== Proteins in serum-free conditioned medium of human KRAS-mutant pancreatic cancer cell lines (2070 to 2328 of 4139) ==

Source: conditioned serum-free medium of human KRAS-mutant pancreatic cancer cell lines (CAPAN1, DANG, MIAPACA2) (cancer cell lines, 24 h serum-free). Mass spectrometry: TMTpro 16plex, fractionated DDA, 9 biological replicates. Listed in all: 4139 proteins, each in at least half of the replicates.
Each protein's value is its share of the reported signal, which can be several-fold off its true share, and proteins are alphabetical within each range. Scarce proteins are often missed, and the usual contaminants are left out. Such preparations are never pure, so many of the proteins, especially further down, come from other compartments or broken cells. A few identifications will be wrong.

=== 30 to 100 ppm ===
* AACS [Q86V21]  annotated in: cytoplasm and cytosol
* AAMP [Q13685]  annotated in: cell membrane and cytoplasm
* AARSD1 [Q9BTE6]  annotated in: cytoplasm
* ABCF2 [Q9UG63]
* ACADVL [P49748]  annotated in: mitochondrion
* ACOT13 [Q9NPJ3]  annotated in: cytoplasm and cytosol
* ADAM15 [Q13444]  annotated in: endomembrane system and cell junction
* ADD3 [Q9UEY8]  annotated in: cytoplasm and cytoskeleton
* AIF1L [Q9BQI0]  annotated in: cytoplasm and cytoskeleton
* AKAP9 [Q99996]  annotated in: Golgi and cytoplasm
* AKR7A2 [O43488]  annotated in: mitochondrion and Golgi
* ANP32E [Q9BTT0]  annotated in: cytoplasm and nucleus
* AP1M2 [Q9Y6Q5]  annotated in: Golgi and cytoplasmic vesicle
* ARF6 [P62330]  annotated in: cytoplasm and cytosol
* ARFGAP1 [Q8N6T3]  annotated in: cytoplasm and Golgi
* ARIH1 [Q9Y4X5]  annotated in: cytoplasm and nucleus
* ARPP19 [P56211]  annotated in: cytoplasm
* ASMTL [O95671]
* ASPH [Q12797]  annotated in: endoplasmic reticulum and sarcoplasmic reticulum membrane
* ATP1B3 [P54709]  annotated in: apical cell membrane and basolateral cell membrane
* ATP6V1C1 [P21283]  annotated in: cytoplasmic vesicle and secretory vesicle
* ATP6V1E1 [P36543]  annotated in: apical cell membrane and cytoplasmic vesicle
* ATP6V1G1 [O75348]  annotated in: apical cell membrane
* ATRX [P46100]  annotated in: nucleus and chromosome
* BAX [Q07812]  annotated in: mitochondrion and cytoplasm
* BCAS2 [O75934]  annotated in: nucleus and nucleolus
* BCL2L13 [Q9BXK5]  annotated in: mitochondrion and nucleus
* BID [P55957]  annotated in: cytoplasm and mitochondrion
* C19orf53 [Q9UNZ5]
* CAP2 [P40123]  annotated in: cell membrane
* CASK [O14936]  annotated in: nucleus and cytoplasm
* CBFB [Q13951]  annotated in: nucleus
* CCDC12 [Q8WUD4]
* CCDC43 [Q96MW1]
* CCDC9 [Q9Y3X0]
* CD58 [P19256]  annotated in: cell membrane
* CDH11 [P55287]  annotated in: cell membrane
* CDK12 [Q9NYV4]  annotated in: nucleus
* CEBPZ [Q03701]  annotated in: nucleus
* CHAMP1 [Q96JM3]  annotated in: nucleus and chromosome
* CHGB [P05060]  annotated in: secreted
* CKB [P12277]  annotated in: cytoplasm and cytosol
* CLASP1 [Q7Z460]  annotated in: cytoplasm and cytoskeleton
* CMSS1 [Q9BQ75]
* COL17A1 [Q9UMD9]  annotated in: cell junction and hemidesmosome
* COPS7A [Q9UBW8]  annotated in: cytoplasm and nucleus
* COX4I1 [P13073]  annotated in: mitochondrion
* CPNE3 [O75131]  annotated in: nucleus and cytoplasm
* CPPED1 [Q9BRF8]  annotated in: cytoplasm
* CPSF2 [Q9P2I0]  annotated in: nucleus
* CREG1 [O75629]  annotated in: secreted
* CRYBG1 [Q9Y4K1]
* CSNK2B [P67870]  annotated in: nucleus
* CTH [P32929]  annotated in: cytoplasm
* CTSS [P25774]  annotated in: lysosome and secreted
* CUL5 [Q93034]  annotated in: nucleus
* CWF19L1 [Q69YN2]
* CYB5A [P00167]  annotated in: endoplasmic reticulum and microsome membrane
* DBR1 [Q9UK59]  annotated in: nucleus
* DCTN3 [O75935]  annotated in: cytoplasm and cytoskeleton
* DCXR [Q7Z4W1]  annotated in: membrane
* DDI2 [Q5TDH0]  annotated in: cytoplasm and cytosol
* DDX24 [Q9GZR7]  annotated in: cytoplasm and nucleus
* DDX39A [O00148]  annotated in: nucleus and cytoplasm
* DHX16 [O60231]  annotated in: nucleus and nucleoplasm
* DIABLO [Q9NR28]  annotated in: mitochondrion and cytoplasm
* DPY30 [Q9C005]  annotated in: nucleus and Golgi
* DR1 [Q01658]  annotated in: nucleus
* ECHDC1 [Q9NTX5]  annotated in: cytoplasm and cytosol
* ECI1 [P42126]  annotated in: mitochondrion
* EFNA1 [P20827]  annotated in: cell membrane and secreted
* EHD2 [Q9NZN4]  annotated in: cell membrane and membrane
* EIF2AK2 [P19525]  annotated in: cytoplasm and nucleus
* EIF2B2 [P49770]  annotated in: cytoplasm and cytosol
* EIF2B3 [Q9NR50]  annotated in: cytoplasm and cytosol
* EIPR1 [Q53HC9]  annotated in: Golgi
* ELOA [Q14241]  annotated in: nucleus
* EMILIN1 [Q9Y6C2]  annotated in: secreted and extracellular space
* EPDR1 [Q9UM22]  annotated in: lysosome and secreted
* EPHB4 [P54760]  annotated in: cell membrane
* EPPK1 [P58107]  annotated in: cytoplasm and cytoskeleton
* ERAP2 [Q6P179]  annotated in: endoplasmic reticulum
* EREG [O14944]  annotated in: secreted and extracellular space
* ESYT1 [Q9BSJ8]  annotated in: endoplasmic reticulum and cell membrane
* EXOSC10 [Q01780]  annotated in: cytoplasm and nucleus
* EXOSC6 [Q5RKV6]  annotated in: cytoplasm and nucleus
* EXTL2 [Q9UBQ6]  annotated in: endoplasmic reticulum and secreted
* FAHD1 [Q6P587]  annotated in: mitochondrion and cytoplasm
* FAHD2A [Q96GK7]  annotated in: mitochondrion
* FAU [P62861]  annotated in: cytoplasm and nucleus
* FHL3 [Q13643]  annotated in: nucleus and cytoplasm
* FKBP1A [P62942]  annotated in: cytoplasm and cytosol
* FN3KRP [Q9HA64]
* FNTA [P49354]
* FTO [Q9C0B1]  annotated in: nucleus and cytoplasm
* FXR2 [P51116]  annotated in: cytoplasm and cytoplasmic ribonucleoprotein granule
* GALM [Q96C23]  annotated in: cytoplasm
* GAS6 [Q14393]  annotated in: secreted
* GATAD2A [Q86YP4]  annotated in: nucleus and chromosome
* GDF15 [Q99988]  annotated in: secreted
* GIGYF2 [Q6Y7W6]
* GLRX5 [Q86SX6]  annotated in: mitochondrion
* GMPPB [Q9Y5P6]  annotated in: cytoplasm
* GNAI2 [P04899]  annotated in: cytoplasm and cytoskeleton
* GNE [Q9Y223]  annotated in: cytoplasm and cytosol
* GNG12 [Q9UBI6]  annotated in: cell membrane
* GNPTG [Q9UJJ9]  annotated in: secreted and Golgi
* GOLGA4 [Q13439]  annotated in: cytoplasm and Golgi
* GPKOW [Q92917]  annotated in: nucleus
* GREM1 [O60565]  annotated in: secreted
* GRIPAP1 [Q4V328]  annotated in: early endosome membrane and recycling endosome membrane
* GTF2F2 [P13984]  annotated in: nucleus
* HIP1 [O00291]  annotated in: cytoplasm and nucleus
* HSBP1 [O75506]  annotated in: nucleus
* HSP90AA2P [Q14568]  annotated in: cytoplasm
* HSP90AB4P [Q58FF6]  annotated in: cytoplasm
* HSPA14 [Q0VDF9]  annotated in: cytoplasm and cytosol
* HSPA2 [P54652]  annotated in: cytoplasm and cytoskeleton
* IDS [P22304]  annotated in: lysosome
* IFI16 [Q16666]  annotated in: nucleus and cytoplasm
* IGBP1 [P78318]  annotated in: cytoplasm
* IGF2BP2 [Q9Y6M1]  annotated in: nucleus and cytoplasm
* IGFBP1 [P08833]  annotated in: secreted
* IL1RAP [Q9NPH3]  annotated in: cell membrane and secreted
* ILKAP [Q9H0C8]  annotated in: cytoplasm
* INF2 [Q27J81]  annotated in: cytoplasm and perinuclear region
* ITGBL1 [O95965]  annotated in: secreted
* ITPA [Q9BY32]  annotated in: cytoplasm
* KDM1A [O60341]  annotated in: nucleus and chromosome
* KIAA1143 [Q96AT1]
* KPNA1 [P52294]  annotated in: cytoplasm and nucleus
* KPNA6 [O60684]
* L1RE1 [Q9UN81]  annotated in: nucleus and nucleolus
* LAMP2 [P13473]  annotated in: lysosome and endosome membrane
* LIG1 [P18858]  annotated in: nucleus
* LIMS1 [P48059]  annotated in: cell junction and focal adhesion
* LMAN1 [P49257]  annotated in: endoplasmic reticulum and Golgi
* LONP1 [P36776]  annotated in: mitochondrion
* LSM4 [Q9Y4Z0]  annotated in: nucleus
* LSM5 [Q9Y4Y9]  annotated in: nucleus
* LSM6 [P62312]  annotated in: cytoplasm and nucleus
* LYPLA2 [O95372]  annotated in: cytoplasm
* LZTFL1 [Q9NQ48]  annotated in: cytoplasm
* MAP1A [P78559]  annotated in: cytoplasm and cytoskeleton
* MAP1S [Q66K74]  annotated in: nucleus and cytoplasm
* MAP2K3 [P46734]
* MAPKAPK3 [Q16644]  annotated in: nucleus and cytoplasm
* MAX [P61244]  annotated in: nucleus and cell projection
* MCAM [P43121]  annotated in: membrane
* METAP1 [P53582]  annotated in: cytoplasm
* MOB1B [Q7L9L4]  annotated in: cytoplasm and nucleus
* MRC2 [Q9UBG0]  annotated in: membrane
* MTAP [Q13126]  annotated in: cytoplasm and nucleus
* MYH14 [Q7Z406]
* NAGA [P17050]  annotated in: lysosome
* NDE1 [Q9NXR1]  annotated in: cytoplasm and cytoskeleton
* NEMF [O60524]  annotated in: cytoplasm and cytosol
* NEU1 [Q99519]  annotated in: lysosome and cell membrane
* NF2 [P35240]  annotated in: cell projection and filopodium membrane
* NHERF2 [Q15599]  annotated in: endomembrane system and nucleus
* NHLRC2 [Q8NBF2]  annotated in: cytoplasm and cytosol
* NIP7 [Q9Y221]  annotated in: nucleus and nucleolus
* NIPSNAP3A [Q9UFN0]  annotated in: cytoplasm and cytosol
* NOC2L [Q9Y3T9]  annotated in: nucleus and nucleoplasm
* NOG [Q13253]  annotated in: secreted
* NOTCH2 [Q04721]  annotated in: cell membrane and nucleus
* NUDCD2 [Q8WVJ2]  annotated in: chromosome and centromere
* OAT [P04181]  annotated in: mitochondrion
* OGA [O60502]  annotated in: nucleus and cytoplasm
* OGFOD1 [Q8N543]  annotated in: cytoplasm and nucleus
* OGT [O15294]  annotated in: nucleus and cytoplasm
* OTUD6B [Q8N6M0]
* PACSIN3 [Q9UKS6]  annotated in: cytoplasm and cell membrane
* PALLD [Q8WX93]  annotated in: cytoplasm and cytoskeleton
* PCDHGC3 [Q9UN70]  annotated in: cell membrane
* PDCD11 [Q14690]  annotated in: nucleus and nucleolus
* PDGFA [P04085]  annotated in: secreted
* PDLIM4 [P50479]  annotated in: cytoplasm and cytoskeleton
* PDZD11 [Q5EBL8]  annotated in: secreted and cytoplasm
* PGRMC1 [O00264]  annotated in: microsome membrane and smooth endoplasmic reticulum membrane
* PHB1 [P35232]  annotated in: mitochondrion and nucleus
* PITPNA [Q00169]  annotated in: cytoplasm and nucleus
* PKN2 [Q16513]  annotated in: cytoplasm and nucleus
* PLAA [Q9Y263]  annotated in: nucleus and cytoplasm
* PLD3 [Q8IV08]  annotated in: endoplasmic reticulum and lysosome
* PLEKHA5 [Q9HAU0]  annotated in: cytoplasm
* PM20D2 [Q8IYS1]
* PML [P29590]  annotated in: nucleus and nucleoplasm
* POGLUT3 [Q7Z4H8]  annotated in: endoplasmic reticulum
* PPHLN1 [Q8NEY8]  annotated in: nucleus and cytoplasm
* PPP4C [P60510]  annotated in: cytoplasm and nucleus
* PPP4R3A [Q6IN85]  annotated in: cytoplasm and cytoskeleton
* PREPL [Q4J6C6]  annotated in: cytoplasm and cytosol
* PRMT3 [O60678]  annotated in: cytoplasm and cytosol
* PRRC1 [Q96M27]  annotated in: Golgi and cytoplasm
* PTPRJ [Q12913]  annotated in: cell membrane and cell projection
* RAB18 [Q9NP72]  annotated in: endoplasmic reticulum and Golgi
* RABGAP1 [Q9Y3P9]  annotated in: cytoplasm and cytosol
* RABL6 [Q3YEC7]  annotated in: cytoplasm and nucleus
* RALA [P11233]  annotated in: cell membrane and cleavage furrow
* RB1 [P06400]  annotated in: nucleus and cytoplasm
* RBM34 [P42696]  annotated in: nucleus and nucleolus
* RCOR1 [Q9UKL0]  annotated in: nucleus
* RMDN1 [Q96DB5]  annotated in: cytoplasm and cytoskeleton
* RMDN3 [Q96TC7]  annotated in: mitochondrion and cytoplasm
* RNASE1 [P07998]  annotated in: secreted
* RNASEH2A [O75792]  annotated in: nucleus
* RPA2 [P15927]  annotated in: nucleus and pml body
* RPA3 [P35244]  annotated in: nucleus
* RPN1 [P04843]  annotated in: endoplasmic reticulum and melanosome
* RRP12 [Q5JTH9]  annotated in: nucleus and nucleolus
* RWDD1 [Q9H446]
* SCAF11 [Q99590]  annotated in: nucleus
* SELENBP1 [Q13228]  annotated in: nucleus and cytoplasm
* SEMA5A [Q13591]  annotated in: membrane
* SEPTIN8 [Q92599]  annotated in: cytoplasm and cytoskeleton
* SHC1 [P29353]  annotated in: cytoplasm and cell junction
* SMYD5 [Q6GMV2]  annotated in: cytoplasm
* SNX9 [Q9Y5X1]  annotated in: cytoplasmic vesicle membrane and cell membrane
* SPON2 [Q9BUD6]  annotated in: secreted and extracellular space
* SQSTM1 [Q13501]  annotated in: cytoplasmic vesicle and autophagosome
* SREK1 [Q8WXA9]  annotated in: nucleus
* SRPRA [P08240]  annotated in: endoplasmic reticulum
* STXBP3 [O00186]  annotated in: cytoplasm and cytosol
* SUMF2 [Q8NBJ7]  annotated in: endoplasmic reticulum
* TACSTD2 [P09758]  annotated in: membrane
* TARDBP [Q13148]  annotated in: nucleus and cytoplasm
* TBCD [Q9BTW9]  annotated in: cell junction and tight junction
* TGFB2 [P61812]  annotated in: secreted and extracellular space
* TIMM13 [Q9Y5L4]  annotated in: mitochondrion
* TIMM8A [O60220]  annotated in: mitochondrion
* TIMM8B [Q9Y5J9]  annotated in: mitochondrion
* TMED10 [P49755]  annotated in: endoplasmic reticulum and Golgi
* TNFRSF12A [Q9NP84]  annotated in: membrane
* TOLLIP [Q9H0E2]  annotated in: cytoplasm and endosome
* TPST1 [O60507]  annotated in: Golgi
* TUBB2A [Q13885]  annotated in: cytoplasm and cytoskeleton
* TXNL4A [P83876]  annotated in: nucleus
* UBE2A [P49459]  annotated in: late endosome and lysosome
* UBE2V2 [Q15819]
* UBQLN4 [Q9NRR5]  annotated in: nucleus and cytoplasm
* UFC1 [Q9Y3C8]
* UMPS [P11172]
* UPF3B [Q9BZI7]  annotated in: nucleus and cytoplasm
* USP24 [Q9UPU5]
* USP47 [Q96K76]  annotated in: cytoplasm
* VPS4B [O75351]  annotated in: late endosome membrane
* VRK1 [Q99986]  annotated in: nucleus and cytoplasm
* VTA1 [Q9NP79]  annotated in: cytoplasm and endosome membrane
* WASL [O00401]  annotated in: cytoplasm and cytoskeleton
* WDR26 [Q9H7D7]  annotated in: cytoplasm and nucleus
* WDR43 [Q15061]  annotated in: nucleus and nucleolus
* WDR82 [Q6UXN9]  annotated in: nucleus and chromosome
* XYLT2 [Q9H1B5]  annotated in: Golgi and secreted
* YME1L1 [Q96TA2]  annotated in: mitochondrion
* ZCCHC8 [Q6NZY4]  annotated in: nucleus and nucleoplasm
* ZDHHC5 [Q9C0B5]  annotated in: cell membrane and synapse
* ZNF326 [Q5BKZ1]  annotated in: nucleus
* ZNRD2 [O60232]  annotated in: cytoplasm